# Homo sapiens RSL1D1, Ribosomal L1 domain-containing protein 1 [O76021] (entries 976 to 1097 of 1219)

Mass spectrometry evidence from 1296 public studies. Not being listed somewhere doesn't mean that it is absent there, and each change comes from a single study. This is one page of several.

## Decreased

immortalized human KM155C25 skeletal muscle satellite cells; differentiation day 4 (96 h) vs proliferating myoblasts (day -1): 1.4x (n=3)
human LNCaP prostate cancer cells vs human RWPE-1 benign prostate epithelial cells; LNCaP prostate cancer cells vs benign RWPE-1 cells, both in MEM: 2.1x (n=3)
human LNCaP cells grown in charcoal-stripped serum medium; 10 nM R1881 vs ethanol vehicle: 1.6x (n=3)
human LUHMES cells differentiated towards neurons in culture; day 15 of differentiation vs day 0, wild type: 3.8x (n=3)
human MCF10A cells; TGF-β1 (10 days) vs untreated: 1.7x (n=2)
human MCF-7 breast cancer cells FACS-sorted from 3D spheroids; co-culture with neural progenitor cells vs spheroids alone: 1.4x (n=4)
human MDA-MB-231 breast cancer cells; palbociclib (7 days) vs DMSO, in serum-containing medium: 2.3x (n=2)
human MDA-MB-231 breast cancer cells; palbociclib (7 days) vs DMSO, serum-free medium for the last 24 h: 1.7x (n=3)
human MDA-MB-231 breast cancer cells; Melbourne Medium vs conventional DMEM, both in 2D culture: 1.8x (n=4)
human MDA-MB-231 breast cancer cells; actinomycin D (18 h) vs untreated: 31x (n=5)
human MDA-MB-231 breast cancer cells; BMH-21 (18 h) vs untreated: 9.9x (n=5)
human MDA-MB-231 breast cancer cells vs human MCF-10A breast epithelial cells; MDA-MB-231 triple-negative breast cancer cells vs non-tumorigenic MCF-10A cells: 2.5x (n=9)
human NCI-H510 small cell lung cancer cells with doxycycline-inducible ONECUT2; ONECUT2 induction with doxycycline vs uninduced: 1.9x (n=4)
neural progenitor cells differentiated from human induced pluripotent stem cells vs human induced pluripotent stem cells; neural progenitor cells vs pluripotent stem cells: 2.7x (n=6)
3D neural stem cell spheroids derived from human SBAD2 iPSCs by neural induction vs human SBAD2 induced pluripotent stem cells; day 21 neural stem cells vs day 0 iPSCs: 18x (n=5)
human PANC-1 pancreatic cancer cells; RMC-7977 (168 h) vs DMSO: 1.5x (n=3)
human PaTu-8902 pancreatic cancer cells; 5 uM brequinar (24 h) vs DMSO: 6.1x (n=3)
human PaTu-8902 pancreatic cancer cells; 500 nM brequinar (7 days) vs DMSO: 3.3x (n=3)
human PaTu-8902 pancreatic cancer cells; 5 uM brequinar (7 days) vs DMSO: 7.6x (n=3)
human PaTu-8988T pancreatic cancer cells; 5 uM brequinar (24 h) vs DMSO: 4.6x (n=3)
human PC3 prostate cancer cells vs human RWPE-1 benign prostate epithelial cells; PC3 prostate cancer cells vs benign RWPE-1 cells, both in MEM: 2.3x (n=3)
human ReNcell neural stem cells differentiated into neurons; day 3 vs day 0 of neuronal induction, 2D culture: 1.7x (n=2)
human ReNcell neural stem cells differentiated into neurons; day 8 vs day 0 of neuronal induction, 2D culture: 2.4x (n=2)
human ReNcell neural stem cells differentiated into neurons; day 18 vs day 0 of neuronal induction, 2D culture: 2.1x (n=2)
human ReNcell neural stem cells differentiated into neurons; day 18 vs day 0 of neuronal induction, 3D culture: 1.5x (n=2)
DNA-cross-linked proteins purified (PxP) from human RPE1 cells; 6 h recovery vs no recovery after 1.75 mM formaldehyde, wild type: 4.1x (n=3)
DNA-cross-linked proteins purified (PxP) from human RPE1 cells; 6 h recovery vs no recovery after 1.75 mM formaldehyde, CSB knockout: 5.2x (n=3)
human SH-SY5Y neuroblastoma cells; differentiated vs undifferentiated, wild type: 1.6x (n=3)
human SH-SY5Y neuroblastoma cells; FT671 vs DMSO, undifferentiated: 1.9x (n=3)
human SH-SY5Y neuroblastoma cells; retinoic acid in 10% FBS for 6 days vs undifferentiated: 2.4x (n=3)
human SH-SY5Y neuroblastoma cells; retinoic acid then retinoic acid plus TPA in 10% FBS for 6 days vs undifferentiated: 2.6x (n=3)
human SH-SY5Y neuroblastoma cells; retinoic acid in 3% FBS for 6 days vs undifferentiated: 2.7x (n=3)
human SH-SY5Y neuroblastoma cells; retinoic acid then retinoic acid plus TPA in 3% FBS for 6 days vs undifferentiated: 2.5x (n=3)
sonicate fluid from arthroplasty components removed at revision surgery from people; periprosthetic joint infection vs non-infectious arthroplasty failure: 1.8x (n=24)
human pluripotent stem cells differentiating into cerebral organoids; 4 days vs 0 min of differentiation: 1.4x (n=4)
human pluripotent stem cells differentiating into cerebral organoids; 8 days vs 0 min of differentiation: 1.5x (n=4)
human SW620 colorectal cancer cells; oxaliplatin vs untreated, both with scramble siRNA: 74x (n=3)
human SW620 colorectal cancer cells; oxaliplatin vs untreated, both with OGT knockdown: 60x (n=3)
human U1 promonocytic cells latently infected with HIV-1; DON vs untreated: 2.1x (n=3)
human U1 promonocytic cells latently infected with HIV-1; DON plus prostratin vs untreated: 2.1x (n=3)
human U937 promonocytic cells; DON vs untreated: 2.5x (n=3)
human U937 promonocytic cells; DON plus prostratin vs untreated: 2.7x (n=3)
human WI-38 fibroblast cells; aging vs control: 1.7x
human WPMY-1 prostate stromal cells; miR-141 overexpression vs scrambled control: 1.6x (n=3)

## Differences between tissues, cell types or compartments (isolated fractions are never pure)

Homo sapiens; embryonal carcinoma cells vs foreskin fibroblasts: 2.3x higher (n=3)
Homo sapiens; primary adipocytes vs stromal vascular fraction: 2x lower (n=7)
archival FFPE triple-negative breast cancer tissue, laser-microdissected cellular neighborhoods; immune-enriched vs tumor-enriched cellular neighborhood: 1.6x lower (n=4)
Homo sapiens culture medium; CAF secretome vs colorectal cancer cell secretome: 1.5x lower (n=9)
Homo sapiens CD4+ T cells; nucleus vs cytosol, resting cells: 14x higher (n=3)
cortical brain tissue of healthy adult humans; isolated cerebral vessels vs bulk cortical tissue: 3x higher (n=4)
Homo sapiens cultured cells; nucleus vs cytoplasm in mock-infected cells: 1300x higher (n=4)
conditioned medium of human DiFi colorectal cancer cells; exomeres vs extracellular vesicle pellet, 2D culture: quantified only in EV pellet 2D (n=3)
conditioned medium of human DiFi colorectal cancer cells; supermeres vs extracellular vesicle pellet, 2D culture: quantified only in EV pellet 2D (n=3)
Homo sapiens; embryonic stem cells vs foreskin fibroblasts: 1.5x higher (n=3)
laser-microdissected epithelial cells from human fallopian tube lesions and high-grade serous carcinoma; FOXJ1-positive vs FOXJ1-negative epithelium: 2.3x lower (n=25)
Homo sapiens; foreskin fibroblasts vs H9 embryonic stem cells: 1.6x lower (n=3)
Homo sapiens; foreskin fibroblasts vs HS980 embryonic stem cells: 1.6x lower (n=3)
Homo sapiens foreskin fibroblasts; nuclear vs cytoplasmic fraction, mock-infected: 33x higher (n=3)
Homo sapiens; tumor cell regions vs cancer-associated fibroblast regions: 1.9x higher (n=3)
FFPE IDH-wild-type glioblastoma tissue sections; red HAVOC partition vs bulk section: 1.6x higher (n=3)
FFPE IDH-wild-type glioblastoma tissue sections; yellow vs red HAVOC partition: 1.6x lower (n=3)
Homo sapiens HEK293F cells; nuclear fraction vs cytoplasmic fraction: 13x higher (n=4)
human HEK293T cells expressing cleavable epitope-tagged REEP5; microsomes vs cell lysate: 3.2x higher (n=3)
human HEK293T cells expressing cleavable epitope-tagged SEC61b; microsomes vs cell lysate: 2.7x higher (n=3)
Homo sapiens; hepatic stellate cells vs hepatocytes: 1.9x higher (n=3)
Homo sapiens; HepG2 cells vs PH5CH hepatocytes: 2.3x higher (n=3)
Homo sapiens; HUVECs vs iPSCs: 3.8x lower (n=3)
Homo sapiens iPSC-derived cortical neurons; neurites vs somata, wild-type ZNF804A: 3.3x lower (n=5)
extracellular vesicles from conditioned medium of human Jurkat cells; 100,000 g pellet vs 10,000 g pellet: 2.2x higher (n=3)
Homo sapiens; KURAMOCHI vs NIHOVCAR3 cells: 1.7x lower (n=6)
Homo sapiens; low-density vs normal-density neutrophils, both from G-CSF-treated donors: 6.9x higher (n=6)
extracellular vesicles from human MDA-MB-231 breast cancer cells; MoVes vs small EVs: 1.9x lower (n=3)
Homo sapiens; monocytes vs CD8+ T cells: 2.1x lower (n=4)
human neural stem cells; nucleus vs whole cell input: 2.3x higher (n=4)
human neural stem cells; nucleus vs cytosol: 2.2x higher (n=4)
Homo sapiens; hSYN1::dTomato+ neurons vs SOX2::EGFP+ progenitors at day 40: 1.5x lower (n=3)
Homo sapiens; hSYN1::dTomato+ neurons vs SOX2::EGFP+ progenitors at day 60: 1.4x lower (n=3)
Homo sapiens; islets vs exocrine tissue, non-pregnant: 1.8x lower (n=6)
Homo sapiens; stroma vs tumor epithelium: 2.8x lower (n=15)
Homo sapiens; PC3 vs 22RV1 cells, both vehicle controls in full medium: 2.1x higher (n=2)
Homo sapiens; RKO cells vs iPSCs: 1.4x higher (n=3)
human SW480 colorectal cancer cells; small extracellular vesicles vs cell lysate: quantified only in SW480 lysate (n=3)
human SW480 colorectal cancer cells; small membrane-bound remnants vs cell lysate: 3x lower (n=3)
human SW620 colorectal cancer cells; small membrane-bound remnants vs cell lysate: quantified only in SW620 lysate (n=3)

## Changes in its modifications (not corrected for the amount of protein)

K100 acetylation (O76021): human HAP1 cells; HDAC3 knockout with catalytically inactive HDAC3 vs wild type: 1.4x higher (n=3)
K109 ubiquitination (GlyGly-Lys) (O76021): human A549-ACE2 cells; SARS-CoV-2 infection (24 h) vs mock: 2.3x higher (n=4)
K109 acetylation (O76021): human HAP1 cells; HDAC3 knockout with catalytically inactive HDAC3 vs wild type: 1.6x higher (n=3)
K136 acetylation (O76021): human HAP1 cells; HDAC3 knockout with catalytically inactive HDAC3 vs wild type: 1.5x higher (n=3)
K140 acetylation (O76021): human HAP1 cells; HDAC3 knockout with catalytically inactive HDAC3 vs wild type: 1.6x higher (n=3)
K145 acetylation (O76021): human HAP1 cells; HDAC3 knockout with catalytically inactive HDAC3 vs wild type: 1.7x higher (n=3)
K188 acetylation (O76021): human HAP1 cells; HDAC3 knockout with catalytically inactive HDAC3 vs wild type: 1.4x higher (n=3)
K207 acetylation (O76021): human HAP1 cells; HDAC3 knockout with catalytically inactive HDAC3 vs wild type: 1.3x higher (n=3)
K244 acetylation (O76021): human HAP1 cells; HDAC3 knockout with catalytically inactive HDAC3 vs wild type: 1.4x higher (n=3)
K254 acetylation (O76021): human HAP1 cells; HDAC3 knockout with catalytically inactive HDAC3 vs wild type: 1.9x higher (n=3)
K318 ubiquitination (GlyGly-Lys) (O76021): human A549-ACE2 cells; SARS-CoV-2 infection (24 h) vs mock: 2.6x higher (n=4)
K33 acetylation (O76021): human HAP1 cells; HDAC3 knockout with catalytically inactive HDAC3 vs wild type: 1.5x higher (n=3)
K331 ubiquitination (GlyGly-Lys) (O76021): human A549-ACE2 cells; SARS-CoV-2 infection (24 h) vs mock: 3.1x higher (n=4)
K373 acetylation (O76021): human HAP1 cells; MS-275 (3 µM, 24 h) vs untreated: 1.5x higher (n=3)
K380 ubiquitination (GlyGly-Lys) (O76021): human A549-ACE2 cells; SARS-CoV-2 infection (24 h) vs mock: 2x higher (n=4)
K395 acetylation (O76021): human HAP1 cells; HDAC3 knockout with catalytically inactive HDAC3 vs wild type: 1.5x higher (n=3)
K417 ubiquitination (GlyGly-Lys) (O76021): human A549-ACE2 cells; SARS-CoV-2 infection (24 h) vs mock: 3.1x higher (n=4)
K448 acetylation (O76021): human HAP1 cells; HDAC3 knockout with catalytically inactive HDAC3 vs wild type: 1.6x higher (n=3)
K461 acetylation (O76021): human HAP1 cells; HDAC3 knockout with catalytically inactive HDAC3 vs wild type: 1.3x higher (n=3)
S314 phosphorylation (O76021): human SW-480 colorectal adenocarcinoma cells; LB-100 (4 µM, 12 h) vs untreated: 2.7x higher (n=4)
S325 phosphorylation (O76021): human SU-DHL-4 cells; additional 10% serum (10 min) vs untreated: 15x higher (n=4)
S361 phosphorylation (O76021): human A549-ACE2 cells; SARS-CoV-2 infection (24 h) vs mock: 1.7x higher (n=3)
S361 phosphorylation (O76021): human Jurkat T cells; activation for 18 h vs unstimulated: 1.5x higher (n=3)
S361 phosphorylation (O76021): human retinal pigment epithelial cells; okadaic acid vs untreated: 1.3x lower (n=3)
S361 phosphorylation (O76021): human RPE-1 retinal pigment epithelial cells; DYRK1A(WT)-SFB overexpression vs parental: 1.9x higher (n=4)
S361 phosphorylation (O76021): human RPE-1 retinal pigment epithelial cells; kinase-dead DYRK1A(K188R)-SFB vs wild-type DYRK1A-SFB overexpression: 1.9x lower (n=4)
S361 phosphorylation (O76021): human pluripotent stem cells differentiating into cerebral organoids; 4 days vs 0 min of differentiation: 1.5x lower (n=4)
S361 phosphorylation (O76021): human pluripotent stem cells differentiating into cerebral organoids; 8 days vs 0 min of differentiation: 2.1x lower (n=4)
S392 phosphorylation (O76021): human PANC-1 pancreatic carcinoma cells; vvDD-IL2 vaccinia virus infection vs mock: 1.8x lower (n=4)
S392 phosphorylation (O76021): human pancreatic ductal adenocarcinoma cells; copanlisib (24 h) vs vehicle control (24 h): 2.4x lower (n=3)
S392 phosphorylation (O76021): human pancreatic ductal adenocarcinoma cells; copanlisib plus subasumstat (24 h) vs vehicle control (24 h): 2.3x lower (n=3)
S392 phosphorylation (O76021): human SW-480 colorectal adenocarcinoma cells; LB-100 (4 µM, 12 h) vs untreated: 2.1x higher (n=4)
S396 phosphorylation (O76021): human A549 cells; HBSS starvation (1 h) vs fed DMEM: 1.7x lower (n=6)
S396 phosphorylation (O76021): human BL-2 Burkitt lymphoma cells; 30 min anti-IgM stimulation vs unstimulated, both with DMSO solvent: 2.8x lower (n=2)
S396 phosphorylation (O76021): human MIA PaCa-2 pancreatic cancer cells; MRTX1257 (24 h) vs DMSO: 2.1x lower (n=4)
S396 phosphorylation (O76021): human OVCAR5 ovarian cancer cells; cisplatin for 24 h vs untreated, V5-CT45 cells: 3.7x higher (n=4)
S396 phosphorylation (O76021): human PANC-1 pancreatic carcinoma cells; vvDD-IL2 vaccinia virus infection vs mock: 1.8x lower (n=4)
S396 phosphorylation (O76021): human pancreatic ductal adenocarcinoma cells; copanlisib (24 h) vs vehicle control (24 h): 2.6x lower (n=3)